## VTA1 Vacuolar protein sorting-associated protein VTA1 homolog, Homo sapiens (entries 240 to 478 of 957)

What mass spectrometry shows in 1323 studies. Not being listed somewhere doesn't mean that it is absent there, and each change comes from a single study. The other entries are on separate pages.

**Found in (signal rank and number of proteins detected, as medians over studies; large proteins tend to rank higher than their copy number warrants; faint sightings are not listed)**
macrophages [rank 1100 of 3600 (2 studies, 600 to 1600)]
WM239A cells [rank 1500 of 7200 (1 study)]
HUVEC [rank 1400 of 6000 (7 studies, 640 to 2200)]
HGEK-16 gingival keratinocytes [rank 1000 of 3100 (1 study)]
PC-3 cells [rank 1400 of 5800 (10 studies, middle half 1000 to 1900)]
RMG-1 cells [rank 910 of 2500 (1 study)]
osteoblasts [rank 1500 of 7100 (1 study)]
HUVEC-CS cells [rank 1400 of 5900 (1 study)]
MOLM-13 cells [rank 1400 of 5800 (3 studies, 990 to 1600)]
LM3 cells [rank 1300 of 5300 (1 study)]
HAP1 cells [rank 1500 of 7000 (12 studies, middle half 1100 to 2400)]
hippocampus [rank 1200 of 4100 (4 studies, 1100 to 2700)]
cartilage chondrocytes [rank 1000 of 3100 (1 study)]
SCC13 cells [rank 1200 of 4400 (1 study)]
pericytes [rank 1500 of 6500 (1 study)]
PANC-1 and stellate cell co-culture [rank 870 of 2200 (1 study)]
prefrontal cortex [rank 1300 of 5000 (2 studies, 640 to 2000)]
Patu-T cells [rank 970 of 2800 (1 study)]
bronchoalveolar lavage fluid [rank 1100 of 3200 (2 studies, 550 to 1600)]
monocyte-derived macrophages [rank 1300 of 5000 (8 studies, middle half 1100 to 1500)]
platelets [rank 1100 of 3300 (6 studies, 740 to 2200)]
UM-UC-3 cells [rank 1200 of 4100 (2 studies, 1100 to 1300)]
ovarian tumor [rank 1600 of 7300 (3 studies, 1200 to 2400)]
keratinocytes [rank 1200 of 4100 (6 studies, 830 to 2300)]
skin fibroblasts [rank 1200 of 4300 (8 studies, middle half 880 to 1400)]
MCF-7 cells [rank 1300 of 4700 (29 studies, middle half 1100 to 1900)]
WM-266-4 cells [rank 930 of 2500 (1 study)]
HEK293T cells (Homo sapiens with Severe acute respiratory syndrome coronavirus 2) [rank 1400 of 5200 (1 study)]
HK-2 cells [rank 1300 of 4600 (2 studies, 800 to 1800)]
synovial membrane [rank 1600 of 7000 (1 study)]
OPM-2 cells [rank 1700 of 8100 (1 study)]
trophectoderm stem cells [rank 1000 of 3000 (1 study)]
A375 cells [rank 1500 of 5900 (14 studies, middle half 1300 to 1900)]
dental pulp stem cells [rank 1300 of 4400 (1 study)]
HFF-1 cells [rank 1300 of 4700 (4 studies, 1200 to 1600)]
HPB-ALL cells [rank 1100 of 3200 (1 study)]
bone marrow reticulocytes [rank 800 of 1700 (1 study)]
P12-ICHIKAWA cells [rank 1100 of 3300 (1 study)]
cortical neurons [rank 890 of 2200 (1 study)]
SK-N-SH cells (Homo sapiens with Severe acute respiratory syndrome coronavirus 2) [rank 1300 of 4600 (1 study)]
substantia nigra [rank 1400 of 5000 (2 studies, 1100 to 1600)]
melanoma tumor [rank 1000 of 2700 (1 study)]
prostate [rank 1300 of 4700 (2 studies, 920 to 1700)]
SK-BR-3 cells [rank 1400 of 5600 (3 studies, 1200 to 2500)]
HK-2 cells (Homo sapiens with Severe acute respiratory syndrome coronavirus 2) [rank 1300 of 4300 (1 study)]
esophagus [rank 1000 of 2800 (6 studies, 720 to 1600)]
Huh7 cells [rank 1600 of 7300 (10 studies, middle half 1100 to 1900)]
low-grade serous ovarian carcinoma cell lines [rank 1400 of 5500 (1 study)]
MRC-5 cells [rank 1300 of 4700 (2 studies, 1200 to 1500)]
oral squamous cell carcinoma [rank 1300 of 4600 (1 study)]
LGG275 astrocytoma cells [rank 1400 of 5300 (1 study)]
A375R cells [rank 1500 of 5600 (1 study)]
ES-2 cells [rank 1400 of 4800 (1 study)]
HSB-2 cells [rank 1100 of 3300 (1 study)]
iPSC-derived cardiomyocyte differentiation culture [rank 1300 of 4400 (1 study)]
HLE-B3 cells [rank 1300 of 4600 (1 study)]
hepatic progenitor cells [rank 1100 of 3400 (1 study)]
MKN45 cells [rank 970 of 2400 (1 study)]
Expi293F cells [rank 1200 of 3400 (1 study)]
myoblasts (Homo sapiens with Zika virus) [rank 1100 of 3300 (1 study)]
naive T cells [rank 1500 of 5400 (1 study)]
MCF7-TR cells [rank 710 of 1300 (1 study)]
PEER cells [rank 1200 of 3400 (1 study)]
hESC-derived organoids [rank 1700 of 7200 (1 study)]
hTERT-BJ-5ta fibroblasts [rank 960 of 2300 (1 study)]
H226 cells [rank 1100 of 3100 (1 study)]
ALL-SIL cells [rank 1100 of 3300 (1 study)]
stratum corneum [rank 1200 of 3500 (1 study)]
HFFF-TERT fibroblasts (Homo sapiens with Vaccinia virus) [rank 1700 of 6900 (2 studies, 1400 to 2000)]
liver spheroids [rank 1500 of 5900 (1 study)]
NB4 cells [rank 1400 of 4900 (2 studies, 1100 to 1700)]
skeletal muscle organoids [rank 610 of 920 (1 study)]
THP-1 cells (Homo sapiens with Semliki Forest virus) [rank 1400 of 4900 (1 study)]
HCC38 cells [rank 630 of 960 (1 study)]
HPNE cells [rank 1400 of 4900 (1 study)]
mature monocyte-derived dendritic cells (Homo sapiens with human herpesvirus 2) [rank 1300 of 3800 (1 study)]
myoblasts [rank 1000 of 2700 (2 studies, 1000 to 1100)]
occipital cortex [rank 1300 of 3800 (1 study)]
tumor interstitial fluid [rank 960 of 2200 (1 study)]
bone marrow mesenchymal stem cells [rank 1500 of 5500 (2 studies, 1200 to 1800)]
UT-7 cells [rank 1600 of 5900 (1 study)]
SK-N-SH cells (Homo sapiens with Japanese encephalitis virus) [rank 1200 of 3200 (1 study)]
glioma stem cells [rank 1700 of 7000 (3 studies, 1400 to 1700)]
MOLT-16 cells [rank 1200 of 3400 (1 study)]
Caco-2 cells [rank 1400 of 4900 (6 studies, 820 to 3000)]
NCI-H660 cells [rank 2000 of 9500 (1 study)]
parietal cortex [rank 1200 of 3700 (1 study)]
MIA PaCa-2 cells [rank 1500 of 5200 (12 studies, middle half 1200 to 1800)]
MDA-MB-468 cells [rank 1500 of 5600 (5 studies, 790 to 1900)]
MOLT-4 cells [rank 1500 of 5600 (2 studies, 1400 to 1600)]
LNCaP-abl cells [rank 890 of 1900 (1 study)]
A673 cells [rank 1600 of 5900 (2 studies, 1500 to 1700)]
urothelial cells [rank 1800 of 7500 (1 study)]
MO3.13 cells [rank 1200 of 3200 (1 study)]
A549 cells (Homo sapiens with Influenza A virus) [rank 1700 of 7100 (4 studies, 1500 to 2700)]
143B cells [rank 1400 of 4500 (1 study)]
HaCaT cells [rank 1400 of 4900 (6 studies, 840 to 2600)]
GSC456 glioblastoma stem cells [rank 1700 of 7000 (1 study)]
coronary artery endothelial cells [rank 1400 of 4700 (3 studies, 740 to 2100)]
gingiva [rank 780 of 1400 (1 study)]
SW480 cells [rank 1700 of 6700 (8 studies, middle half 1400 to 2200)]
medulla oblongata [rank 1100 of 2900 (1 study)]
iPSC-derived macrophages [rank 1500 of 5300 (3 studies, 1100 to 3100)]
Hep3B2.1-7 cells [rank 1700 of 6600 (1 study)]
H460 cells [rank 1700 of 6500 (1 study)]
cultured cancer cells [rank 1900 of 8300 (1 study)]
cultured adipocytes [rank 1600 of 6000 (1 study)]
semen [rank 880 of 1800 (1 study)]
monocyte-derived mature dendritic cells (Homo sapiens with Human alphaherpesvirus 2) [rank 1300 of 3900 (1 study)]
HFFF-TERT fibroblasts [rank 1700 of 6900 (2 studies, 1400 to 2100)]
C1R cells [rank 1000 of 2200 (1 study)]
HFFF2 cells (Homo sapiens with Human betaherpesvirus 5) [rank 1700 of 6800 (1 study)]
fibroblasts [rank 1600 of 5700 (6 studies, 630 to 2600)]
B cells [rank 1400 of 4400 (2 studies, 1000 to 1800)]
BT-474 cells [rank 1600 of 5800 (4 studies, 1000 to 3200)]
lung [rank 1500 of 5300 (6 studies, 960 to 2100)]
pancreatic stellate cells [rank 1400 of 4200 (1 study)]
cardiac organoids [rank 1500 of 5200 (2 studies, 1300 to 1800)]
myotubes [rank 1100 of 2500 (3 studies, 1000 to 1500)]
urothelial cells (Homo sapiens with BK polyomavirus) [rank 1800 of 7500 (1 study)]
blood neutrophils [rank 1300 of 3900 (8 studies, middle half 810 to 1500)]
bone marrow stromal cells [rank 1100 of 2800 (2 studies, 910 to 1300)]
SK-N-SH cells (Homo sapiens with West Nile virus) [rank 1200 of 3200 (1 study)]
H9 embryonic stem cells [rank 1400 of 4600 (1 study)]
trophoblast stem cells [rank 1500 of 5200 (2 studies, 1000 to 2000)]
NB1 cells [rank 1900 of 8300 (2 studies, 1200 to 2700)]
gastric cancer cell lines [rank 1800 of 7500 (1 study)]
EGI-1 cells [rank 1600 of 5800 (1 study)]
colon organoids [rank 1200 of 3300 (3 studies, 490 to 2200)]
Caki-1 cells [rank 1200 of 3400 (1 study)]
EOL-1 cells [rank 1600 of 5900 (1 study)]
T47D cells [rank 1400 of 4300 (8 studies, middle half 1200 to 1700)]
pancreatic ductal adenocarcinoma cells [rank 810 of 1400 (1 study)]
CD4+ CAR-T cells [rank 1500 of 5100 (1 study)]
RPE1 cells [rank 1300 of 3800 (4 studies, 1100 to 1800)]
SEM cells [rank 1900 of 8100 (1 study)]
breast tumor [rank 1400 of 4400 (6 studies, 780 to 3600)]
mature monocyte-derived dendritic cells [rank 1300 of 3800 (1 study)]
ReN-derived astrocytes [rank 1000 of 2300 (1 study)]
organotypic epidermis [rank 1800 of 6700 (1 study)]
RERF-LC-KJ cells [rank 1200 of 3300 (1 study)]
SK-N-BE(2) cells [rank 1700 of 6600 (2 studies, 1600 to 1900)]
ABC-1 cells [rank 1200 of 3300 (1 study)]
thrombus [rank 1000 of 2300 (1 study)]
HFF-1 cells (Homo sapiens with Human betaherpesvirus 5) [rank 1500 of 5100 (1 study)]
JSQ-3 cells [rank 1200 of 3300 (1 study)]
BeWo b30 cells [rank 1400 of 4000 (1 study)]
NALM-6 cells [rank 1900 of 8100 (1 study)]
interventricular septum [rank 1600 of 5400 (1 study)]
kidney tubules [rank 1500 of 5000 (1 study)]
SUM159PT cells [rank 1600 of 5600 (5 studies, 700 to 3300)]
CCRF-CEM cells [rank 1300 of 3600 (1 study)]
CD3+ T cells [rank 1200 of 3100 (1 study)]
iPSC-derived podocytes [rank 1300 of 3400 (1 study)]
skin [rank 1300 of 3400 (8 studies, middle half 980 to 1700)]
monocyte-derived mature dendritic cells (Homo sapiens with Human alphaherpesvirus 1) [rank 1400 of 3900 (1 study)]
naive B cells [rank 1300 of 3300 (2 studies, 940 to 1600)]
AsPC-1 cells [rank 1600 of 5300 (2 studies)]
brainstem organoids [rank 1200 of 3000 (1 study)]
PL-21 cells [rank 1700 of 5700 (1 study)]
terminal ileum [rank 860 of 1500 (1 study)]
SW48 cells [rank 1300 of 3400 (1 study)]
Ewing sarcoma cells [rank 1900 of 7300 (1 study)]
brain [rank 1500 of 4900 (4 studies, 870 to 1900)]
NT2-D1 cells [rank 1500 of 4800 (1 study)]
adipose-derived stem cells [rank 1200 of 3100 (1 study)]
HMy2.C1R cells [rank 2000 of 7700 (1 study)]
conventional CD4+ T cells [rank 1200 of 3000 (1 study)]
stem cell-derived cardiomyocyte aggregates [rank 1400 of 4000 (1 study)]
CD34+ hematopoietic stem/progenitor cells [rank 1900 of 7000 (1 study)]
DAOY cells [rank 1700 of 5900 (2 studies, 1200 to 2200)]
AMO-1 cells [rank 1400 of 3900 (2 studies, 1100 to 1700)]
OV81.2 cells [rank 1900 of 7200 (1 study)]
neural stem cell spheroids [rank 1200 of 2600 (1 study)]
T24 cells [rank 1700 of 5700 (3 studies, 980 to 1700)]
right atrium [rank 1600 of 5200 (2 studies, 1500 to 1700)]
Mono-Mac-6 cells [rank 1700 of 6000 (1 study)]
SET-2 cells [rank 1700 of 5900 (1 study)]
DLD-1 cells [rank 1500 of 4200 (8 studies, middle half 1400 to 1600)]
honeycomb cyst airway [rank 1300 of 3500 (1 study)]
LP-1 cells [rank 2000 of 8100 (1 study)]
meninges [rank 1300 of 3100 (1 study)]
memory T cells [rank 1700 of 5500 (1 study)]
Ishikawa cells [rank 1600 of 5400 (2 studies, 1600 to 1700)]
A549-hACE2 cells (Homo sapiens with Severe acute respiratory syndrome coronavirus 2) [rank 1800 of 6700 (1 study)]
retinal pigment epithelium [rank 1900 of 7100 (1 study)]
neuroblastoma cells [rank 1400 of 3800 (1 study)]
MV4-11 cells [rank 1800 of 6300 (6 studies, 800 to 2600)]
TEX cells [rank 1900 of 6800 (1 study)]
premotor cortex [rank 1400 of 3700 (1 study)]
CD8+ T cells [rank 1100 of 2400 (2 studies, 1000 to 1200)]
MM.1S cells [rank 1700 of 5900 (7 studies, 1200 to 3100)]
MM6 cells [rank 1700 of 5900 (1 study)]
MUTZ-3 cells [rank 1500 of 4200 (1 study)]
A549-hACE2 cells [rank 1900 of 6700 (1 study)]
oral squamous cell carcinoma tissue [rank 940 of 1700 (1 study)]
kidney tubular epithelial cells [rank 2200 of 9200 (1 study)]
mature monocyte-derived dendritic cells (Homo sapiens with human herpesvirus 1) [rank 1400 of 3800 (1 study)]
NCH82 cells [rank 1200 of 2600 (1 study)]
HBEC3-KT cells [rank 1600 of 4600 (1 study)]
enteroids [rank 1800 of 6300 (1 study)]
IGROV1 cells [rank 1600 of 5200 (1 study)]
MKN cells [rank 1100 of 2200 (1 study)]
T cells [rank 1300 of 3300 (6 studies, 1000 to 2600)]
brain microvascular endothelial cells [rank 1600 of 5100 (4 studies, 1200 to 2000)]
OVCAR-8 cells [rank 1800 of 6000 (3 studies, 1400 to 2000)]
A549 cells [rank 1800 of 6300 (28 studies, middle half 1400 to 2100)]
sperm [rank 1500 of 4000 (7 studies, 800 to 1700)]
KMS-34 cells [rank 1600 of 4700 (1 study)]
iPSC-derived cardiomyocytes [rank 1600 of 4600 (8 studies, middle half 1400 to 2000)]
MCF10A cells [rank 1500 of 4500 (10 studies, middle half 1300 to 1700)]
Caki-2 cells [rank 1300 of 3300 (1 study)]
peripheral blood leukemia cells [rank 1700 of 5600 (3 studies, 1500 to 2000)]
SK-N-BE(2) cells (Homo sapiens with Human alphaherpesvirus 3) [rank 1700 of 5600 (1 study)]
SK-N-SH cells [rank 1300 of 3300 (1 study)]
Huh7 cells (Homo sapiens with Severe acute respiratory syndrome coronavirus 2) [rank 1800 of 5900 (2 studies, 1700 to 1900)]
kidney organoids [rank 1400 of 3800 (2 studies)]
pancreatic neuroendocrine neoplasm [rank 1900 of 7000 (1 study)]
2102Ep cells [rank 1300 of 3200 (1 study)]
liver metastasis [rank 1900 of 7000 (1 study)]
oocytes [rank 1000 of 1900 (1 study)]
HFF-1 cells (Homo sapiens with Monkeypox virus) [rank 1300 of 3000 (1 study)]
bone marrow leukemic blasts [rank 1100 of 2200 (1 study)]
MDA-MB-231 cells [rank 1600 of 4700 (31 studies, middle half 1400 to 2100)]
SK-HEP-1 cells [rank 1400 of 3600 (1 study)]
intestinal epithelial cell monolayers [rank 1700 of 5500 (1 study)]
WPMY-1 cells [rank 1300 of 3100 (1 study)]
regulatory T cells [rank 1300 of 3100 (1 study)]
low-density neutrophils [rank 1300 of 3200 (1 study)]
RPMI-8226 cells [rank 1900 of 6200 (2 studies, 1700 to 2000)]
epidermis [rank 1000 of 1900 (1 study)]
pheochromocytoma cells [rank 1400 of 3600 (1 study)]
OCI-AML5 cells [rank 1800 of 5900 (1 study)]
LNCaP AI cells [rank 2000 of 6700 (1 study)]
CD34+ bone marrow cells [rank 1500 of 4100 (1 study)]
patient-derived glioblastoma cells [rank 1500 of 4100 (1 study)]
cholangiocytes [rank 2100 of 7500 (1 study)]
CHME3 cells [rank 1500 of 3800 (1 study)]
LS174T cells [rank 1600 of 4700 (2 studies, 1200 to 2100)]